== lmnb2, Lamin-B2, Salmo salar ==

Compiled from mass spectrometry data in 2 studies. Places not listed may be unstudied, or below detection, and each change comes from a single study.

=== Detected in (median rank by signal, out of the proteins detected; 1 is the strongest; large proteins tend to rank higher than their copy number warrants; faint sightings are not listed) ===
pituitary gland; no. 450 of 9400 (1 study)
cerebellum; no. 510 of 9300 (1 study)
skin mucus; no. 290 of 860 (1 study)
telencephalon; no. 1400 of 9700 (1 study)
optic tectum; no. 1600 of 9400 (1 study)
medulla oblongata; no. 2000 of 9100 (1 study)